SPC98 – Spindle pole body component SPC98 in Saccharomyces cerevisiae

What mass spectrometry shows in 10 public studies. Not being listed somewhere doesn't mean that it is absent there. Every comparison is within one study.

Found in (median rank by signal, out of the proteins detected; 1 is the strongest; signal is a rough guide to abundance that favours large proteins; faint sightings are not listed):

• cultured cells	rank 2500 of 3900 (7 studies, 2200 to 3100)

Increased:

• whole-cell extract of alpha-factor G1-arrested Saccharomyces cerevisiae cells | Zeocin vs untreated, in arp8 deletion cells | 1.4× (n=3)

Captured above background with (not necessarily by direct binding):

• anti-GFP pull-downs from Saccharomyces cerevisiae cells grown in galactose medium | Hsp78-GFP pull-down vs control pull-down | quantified only in WT Hsp78-GFP (n=4)

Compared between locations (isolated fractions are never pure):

• high-speed sedimentation fractions of cross-linked lysate of Saccharomyces cerevisiae cells expressing Myc-tagged Tpk3 | pellet vs supernatant fraction, unstressed | quantified only in pellet unstressed (n=3)